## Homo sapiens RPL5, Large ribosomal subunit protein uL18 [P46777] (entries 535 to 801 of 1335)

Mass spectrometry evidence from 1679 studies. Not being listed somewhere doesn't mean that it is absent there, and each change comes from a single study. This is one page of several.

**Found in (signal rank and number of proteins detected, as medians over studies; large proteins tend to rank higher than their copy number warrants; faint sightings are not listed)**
THP-1 macrophages (Homo sapiens with Vaccinia virus)	rank 410 of 7200 (1 study)
T47D cells	rank 320 of 4300 (8 studies, middle half 230 to 450)
trophoblast stem cells	rank 350 of 5200 (2 studies, 340 to 360)
SGBS preadipocytes	rank 250 of 2600 (1 study)
pancreatic ductal adenocarcinoma xenograft (Homo sapiens with Mus musculus)	rank 260 of 2800 (1 study)
glioblastoma stem cells	rank 270 of 2900 (2 studies, 130 to 410)
ovarian carcinoma	rank 330 of 4400 (1 study)
myotubes	rank 250 of 2500 (3 studies, 220 to 300)
CD3+ T cells	rank 280 of 3100 (1 study)
UPMM2 cells	rank 280 of 3000 (1 study)
CHP-212 cells	rank 220 of 1900 (1 study)
HSC-6 cells	rank 290 of 3200 (1 study)
CaOV3 cells	rank 360 of 5000 (1 study)
786-O cells	rank 210 of 1600 (3 studies, 160 to 560)
NLF cells	rank 310 of 3600 (1 study)
granulosa cells	rank 330 of 4000 (4 studies, 210 to 370)
placental villi (Homo sapiens with Zika virus)	rank 300 of 3200 (1 study)
N/TERT-1 keratinocytes	rank 430 of 6900 (1 study)
maternal-fetal contact region	rank 180 of 1200 (1 study)
monocytes (Homo sapiens with Zika virus)	rank 280 of 2800 (1 study)
EA.hy926 cells	rank 470 of 7900 (2 studies, 380 to 550)
breast tumor	rank 300 of 3200 (9 studies, middle half 200 to 810)
monocyte-derived mature dendritic cells	rank 330 of 3900 (1 study)
frontal lobe	rank 290 of 3000 (1 study)
pancreatic ductal adenocarcinoma cells	rank 200 of 1400 (1 study)
monocytes	rank 290 of 2900 (4 studies, 220 to 350)
Caco-2 cells	rank 360 of 4500 (7 studies, 140 to 410)
differentiated neurons	rank 300 of 3200 (1 study)
intestinal organoid monolayers (Homo sapiens with microbial community)	rank 430 of 6300 (1 study)
1411H cells	rank 250 of 2100 (1 study)
MDA-MB-415 cells	rank 340 of 4000 (1 study)
SaOS-2 cells	rank 400 of 5400 (2 studies, 170 to 620)
alveolar type 2 epithelial cells	rank 280 of 2600 (1 study)
mesangial cells	rank 450 of 6800 (1 study)
iPSC-derived neuronal cells	rank 480 of 7600 (1 study)
CD8+ T cells	rank 260 of 2400 (4 studies, 250 to 310)
cardiac fibroblasts	rank 310 of 3200 (2 studies, 200 to 420)
valve interstitial cells	rank 480 of 7600 (1 study)
iPSC-derived neural stem cells (Homo sapiens with Zika virus)	rank 210 of 1500 (1 study)
MCF7-TR cells	rank 200 of 1300 (1 study)
proximal tubular epithelial cells	rank 440 of 6400 (1 study)
dental pulp stem cells	rank 360 of 4400 (1 study)
endometrial stromal cells	rank 200 of 1300 (1 study)
coronary artery smooth muscle cells	rank 330 of 3600 (2 studies, 290 to 370)
trophectoderm stem cells	rank 300 of 3000 (1 study)
CuFi-5 cells	rank 340 of 3700 (1 study)
pancreatic tumor	rank 400 of 5100 (4 studies, 230 to 550)
RC-K8 cells	rank 490 of 7800 (1 study)
MFM223 and MDA-MB-231 cells	rank 470 of 6900 (1 study)
prostate tumor xenograft	rank 220 of 1500 (1 study)
hCMEC/D3 cells	rank 420 of 5500 (2 studies, 280 to 560)
HCC1937 cells	rank 360 of 4100 (1 study)
mature monocyte-derived dendritic cells	rank 350 of 3800 (1 study)
oral squamous cell carcinoma	rank 390 of 4600 (1 study)
Caki-1 cells	rank 270 of 2200 (3 studies, 110 to 360)
pancreatic tumor epithelium	rank 320 of 3200 (1 study)
colon organoids	rank 330 of 3300 (3 studies, 240 to 380)
colon	rank 340 of 3500 (10 studies, middle half 250 to 540)
iPS cells	rank 330 of 3400 (5 studies, 120 to 440)
endometrial organoids	rank 190 of 1100 (1 study)
thoracic aorta	rank 480 of 6800 (1 study)
articular chondrocytes	rank 370 of 4000 (2 studies, 190 to 540)
lung tumor	rank 400 of 4700 (5 studies, 240 to 540)
B-ALL cells	rank 250 of 1800 (1 study)
vertebra	rank 440 of 5700 (1 study)
lymphoblastoid cells	rank 350 of 3600 (2 studies, 250 to 460)
cartilage chondrocytes	rank 330 of 3100 (1 study)
Burkitt lymphoma tumor	rank 410 of 4900 (1 study)
intestinal epithelial cell monolayers	rank 440 of 5500 (1 study)
stem cell-derived cardiomyocyte aggregates	rank 370 of 4000 (1 study)
distal colon	rank 240 of 1600 (1 study)
pelvis bone marrow	rank 450 of 5500 (1 study)
monocyte-derived mature dendritic cells (Homo sapiens with Human alphaherpesvirus 2)	rank 380 of 3900 (1 study)
NBL-S cells	rank 380 of 3900 (1 study)
ovary	rank 360 of 3600 (2 studies, 140 to 590)
skin-derived mast cells	rank 390 of 4100 (1 study)
organotypic epidermis	rank 500 of 6700 (1 study)
mature monocyte-derived dendritic cells (Homo sapiens with human herpesvirus 2)	rank 380 of 3800 (1 study)
lymph node	rank 280 of 2000 (1 study)
WI-38 cells	rank 310 of 2500 (1 study)
breast	rank 400 of 4200 (4 studies, 260 to 1200)
B cells	rank 330 of 2900 (3 studies, 220 to 670)
skeletal muscle myotubes	rank 360 of 3400 (2 studies, 150 to 570)
colon mucosa	rank 380 of 3700 (4 studies, 240 to 960)
H441 cells	rank 540 of 7600 (3 studies, 260 to 770)
AML blasts	rank 470 of 5800 (2 studies, 210 to 730)
liver metastasis	rank 520 of 7000 (1 study)
RMG-1 cells	rank 310 of 2500 (1 study)
iPSC-derived retinal pigment epithelium	rank 550 of 7600 (1 study)
thyroid gland	rank 400 of 4000 (3 studies, 200 to 470)
endometrium	rank 400 of 4000 (1 study)
monocyte-derived mature dendritic cells (Homo sapiens with Human alphaherpesvirus 1)	rank 400 of 3900 (1 study)
monocyte-derived macrophages	rank 400 of 3900 (10 studies, middle half 340 to 500)
proximal colon	rank 250 of 1600 (1 study)
pancreatic duct-like organoids	rank 460 of 5200 (2 studies, 180 to 730)
placental villi	rank 360 of 3200 (1 study)
MDA-MB-435 cells	rank 290 of 2000 (1 study)
SK-OV-3 cells	rank 380 of 3400 (6 studies, 100 to 570)
cardiac organoids	rank 480 of 5200 (2 studies, 330 to 620)
PeTa cells	rank 400 of 3700 (1 study)
SU-DIPGXIII cells	rank 340 of 2600 (1 study)
mature monocyte-derived dendritic cells (Homo sapiens with human herpesvirus 1)	rank 410 of 3800 (1 study)
cultured breast cell line	rank 560 of 6900 (1 study)
right atrium	rank 480 of 5200 (2 studies, 310 to 660)
MNT-1 cells	rank 510 of 5800 (2 studies, 240 to 780)
glioblastoma	rank 410 of 3600 (7 studies, 200 to 1500)
SiHa cells	rank 260 of 1400 (1 study)
monocyte-derived dendritic cells	rank 310 of 2100 (1 study)
RT-112 cells	rank 340 of 2600 (2 studies, 75 to 610)
D283 Med cells	rank 670 of 9600 (1 study)
iPSC-derived neural stem cells	rank 270 of 1500 (1 study)
LX-2 cells	rank 590 of 7300 (2 studies, 400 to 770)
iPSC-derived macrophages	rank 460 of 4500 (4 studies, 270 to 950)
NUGC-4 cells	rank 330 of 2300 (1 study)
pancreatic cancer cell lines	rank 410 of 3500 (1 study)
hepatocyte spheroids	rank 390 of 3200 (3 studies, 390 to 550)
pancreatic stroma	rank 310 of 2000 (1 study)
dentate gyrus	rank 490 of 4900 (1 study)
olfactory mucosa	rank 400 of 3300 (1 study)
differentiated SH-SY5Y cells	rank 260 of 1300 (1 study)
HCT-15 cells	rank 540 of 5900 (2 studies, 200 to 890)
iPSC-derived microglia	rank 490 of 4800 (4 studies, 350 to 670)
kidney organoids	rank 440 of 3800 (2 studies, 240 to 640)
HGEK-16 gingival keratinocytes (Homo sapiens with Aggregatibacter actinomycetemcomitans)	rank 410 of 3300 (1 study)
NCI-H292 cells	rank 320 of 2000 (1 study)
prefrontal cortex	rank 660 of 8500 (1 study)
CA1 region of hippocampus	rank 530 of 5300 (1 study)
hepatocytes	rank 430 of 3500 (7 studies, 410 to 550)
WM989-A6-G3 cells	rank 120 of 280 (1 study)
small airway	rank 370 of 2600 (1 study)
colorectal tumor	rank 460 of 4000 (5 studies, 260 to 840)
synovial fibroblasts	rank 460 of 4100 (2 studies, 440 to 490)
bone marrow reticulocytes	rank 300 of 1700 (1 study)
colorectal adenoma	rank 530 of 5200 (2 studies, 440 to 620)
epithelium overlying fibroblastic foci	rank 370 of 2500 (1 study)
muscle-tendon tissue	rank 410 of 3000 (1 study)
cortical organoids	rank 520 of 4900 (4 studies, 180 to 930)
BeWo b30 cells	rank 480 of 4000 (1 study)
sonicate fluid	rank 400 of 2700 (1 study)
intervertebral disc (Homo sapiens with Mycobacterium tuberculosis)	rank 280 of 1400 (1 study)
testis	rank 580 of 5700 (1 study)
liver	rank 520 of 4700 (21 studies, middle half 480 to 690)
HepaRG cells	rank 360 of 2200 (3 studies, 340 to 360)
jejunal mucosa	rank 610 of 6400 (1 study)
ventricular zone	rank 390 of 2600 (1 study)
skin tumor	rank 630 of 6500 (1 study)
3D intestinal model	rank 260 of 1100 (1 study)
iPSC-derived cortical neurons	rank 580 of 5500 (2 studies, 250 to 910)
myospheres	rank 390 of 2500 (1 study)
MO3.13 cells	rank 340 of 1800 (4 studies, 140 to 510)
teratoma	rank 460 of 3400 (1 study)
pancreatic β-like cell spheroids	rank 380 of 2400 (1 study)
iPSC-derived neural cells	rank 730 of 8300 (1 study)
endothelial cells	rank 420 of 2700 (2 studies, 390 to 440)
jejunal enterocytes	rank 630 of 6200 (1 study)
primary hepatocytes	rank 570 of 4900 (3 studies, 550 to 580)
interventricular septum	rank 610 of 5400 (1 study)
lung	rank 460 of 3100 (11 studies, middle half 270 to 630)
tumor-associated macrophages	rank 560 of 4700 (2 studies, 320 to 800)
cultured adipocytes	rank 640 of 6000 (1 study)
meningioma	rank 330 of 1600 (2 studies)
intestine	rank 400 of 2400 (2 studies, 200 to 600)
iPSC-derived neural stem cells (Homo sapiens with Dengue virus)	rank 320 of 1500 (1 study)
HGEK-16 gingival keratinocytes (Homo sapiens with Aggregatibacter aphrophilus with Aggregatibacter actinomycetemcomitans)	rank 480 of 3300 (1 study)
circulating osteoprogenitor cells	rank 450 of 2900 (1 study)
left atrium	rank 610 of 5300 (1 study)
H292 cells	rank 340 of 1700 (1 study)
synovial membrane	rank 700 of 7000 (1 study)
intestinal organoids	rank 290 of 1200 (2 studies, 220 to 360)
peripheral blood mononuclear cells	rank 650 of 5900 (5 studies, 190 to 1600)
gingival epithelial cells	rank 290 of 1100 (1 study)
kidney cortex	rank 480 of 3100 (3 studies, 79 to 520)
ReN-derived astrocytes	rank 420 of 2300 (1 study)
HGEK-16 gingival keratinocytes (Homo sapiens with Aggregatibacter aphrophilus)	rank 500 of 3300 (1 study)
cortical neurons	rank 400 of 2200 (1 study)
epidermis	rank 400 of 2100 (4 studies, 170 to 420)
perirhinal cortex	rank 610 of 4900 (1 study)
terminal ileum	rank 340 of 1500 (1 study)
cortical plate	rank 440 of 2600 (1 study)
macrophages	rank 530 of 3600 (2 studies, 510 to 560)
retina	rank 570 of 4100 (2 studies, 530 to 620)
HGEK-16 gingival keratinocytes	rank 500 of 3100 (1 study)
liver spheroids	rank 550 of 3700 (2 studies, 420 to 680)
stem cell-derived cerebral organoids	rank 670 of 5600 (1 study)
colon goblet cells	rank 750 of 6800 (1 study)
skin	rank 490 of 2900 (13 studies, middle half 320 to 640)
ileum	rank 550 of 3500 (1 study)
esophageal epithelium	rank 460 of 2500 (1 study)
amnion	rank 430 of 2100 (1 study)
tumor interstitial fluid	rank 440 of 2200 (1 study)
bone marrow stromal stem cells	rank 570 of 3700 (1 study)
Tig120 fibroblasts	rank 550 of 3500 (1 study)
dermal microvascular endothelial cells	rank 770 of 6700 (2 studies, 370 to 1200)
HFFF-TERT fibroblasts (Homo sapiens with human cytomegalovirus)	rank 720 of 5800 (1 study)
menstrual blood-derived mesenchymal stem cells	rank 340 of 1300 (1 study)
bone marrow-derived mesenchymal stromal cells	rank 240 of 650 (1 study)
craniopharyngioma	rank 580 of 3600 (1 study)
chorionic villi	rank 330 of 1100 (2 studies, 260 to 400)
breast lobules	rank 290 of 900 (1 study)
stem cell-derived islets	rank 670 of 4700 (1 study)
anterior lens capsule	rank 720 of 5500 (1 study)
metastatic tumor	rank 440 of 2100 (1 study)
pancreatic tumor stroma	rank 430 of 1900 (1 study)
SUIT-2.028 cells	rank 410 of 1700 (1 study)
cardiac microtissue	rank 570 of 3300 (1 study)
kidney tubulointerstitium	rank 820 of 6800 (1 study)
skin mast cells	rank 540 of 2900 (1 study)
3D intestinal model (Homo sapiens with Entamoeba histolytica)	rank 350 of 1200 (1 study)
RERF-LC-KJ cells	rank 570 of 3300 (1 study)
epidermal keratinocytes	rank 550 of 2900 (3 studies, 400 to 600)
air-liquid interface bronchial epithelial cultures (Homo sapiens with Rhinovirus C)	rank 450 of 1900 (1 study)
internal thoracic artery endothelial cells	rank 570 of 3000 (1 study)
tonsil	rank 620 of 3600 (2 studies, 460 to 790)
adipose tissue mast cells	rank 590 of 3000 (1 study)
skeletal muscle organoids	rank 330 of 920 (1 study)
SNU-475 cells	rank 350 of 1000 (1 study)
entorhinal cortex	rank 760 of 4800 (1 study)
dorsolateral prefrontal cortex	rank 580 of 2800 (1 study)
bile duct	rank 570 of 2800 (2 studies, 310 to 840)
frontal cortex	rank 670 of 3700 (5 studies, 400 to 930)
urothelial tumor cells	rank 670 of 3700 (1 study)
pleura	rank 820 of 5500 (1 study)
skull bone marrow	rank 740 of 4300 (1 study)
EBC-1 cells	rank 810 of 5000 (2 studies, 200 to 1400)
kidney	rank 630 of 3100 (8 studies, middle half 450 to 910)
MDA-MB-231-LM2 cells	rank 860 of 5600 (1 study)
urothelial tumoroids	rank 710 of 3800 (1 study)
paraganglioma	rank 670 of 3500 (1 study)
upper respiratory tract swabs (Homo sapiens with Severe acute respiratory syndrome coronavirus 2)	rank 400 of 1200 (1 study)
nasal mucosa	rank 570 of 2400 (2 studies, 550 to 580)
gingiva	rank 440 of 1400 (1 study)
soleus muscle	rank 810 of 4700 (2 studies, 680 to 940)
medulloblastoma	rank 1000 of 7700 (2 studies, 380 to 1700)
SK-BR-3 cells	rank 890 of 5600 (3 studies, 220 to 930)
adipocytes	rank 730 of 3700 (2 studies, 660 to 790)
right atrial appendage	rank 750 of 3900 (1 study)
urinary bladder	rank 660 of 3100 (2 studies)
lung airway cells	rank 460 of 1500 (1 study)
skin dermal-epidermal junction	rank 360 of 920 (1 study)
meninges	rank 640 of 2800 (2 studies, 420 to 850)
femoral artery	rank 740 of 3600 (1 study)
subcutaneous adipose tissue	rank 770 of 3900 (3 studies, 630 to 1200)
adrenal gland	rank 1000 of 6300 (3 studies, 670 to 1900)
glomeruli	rank 790 of 3800 (2 studies, 520 to 1000)
hepatic progenitor cells	rank 740 of 3400 (1 study)
mitral valve	rank 690 of 3000 (1 study)
outer foreskin	rank 310 of 600 (1 study)
decidua	rank 560 of 1900 (1 study)
anus	rank 650 of 2600 (1 study)
colon submucosa/wall	rank 710 of 3000 (1 study)
fibroblastic foci	rank 580 of 2000 (2 studies, 390 to 770)
visceral adipose tissue	rank 620 of 2300 (3 studies, 500 to 750)
inner foreskin	rank 320 of 580 (1 study)
liver microtissues	rank 480 of 1300 (1 study)
brain	rank 910 of 4700 (5 studies, 700 to 3000)
iPSC-derived midbrain dopaminergic neurons	rank 1100 of 6800 (2 studies, 630 to 1600)
breast milk	rank 290 of 460 (1 study)
brown adipocytes	rank 750 of 3100 (1 study)
VM-Cub-1 cells	rank 670 of 2400 (1 study)
cerebral cortex	rank 1000 of 5500 (5 studies, 580 to 1200)
vertebra bone marrow	rank 1000 of 5400 (1 study)
SW1710 cells	rank 710 of 2500 (1 study)
uterine fluid	rank 690 of 2400 (1 study)
left ventricle	rank 1000 of 5000 (5 studies, 510 to 1500)
NCM460 cells	rank 520 of 1300 (1 study)
mature scar	rank 540 of 1400 (1 study)
sperm	rank 830 of 3300 (8 studies, middle half 800 to 1000)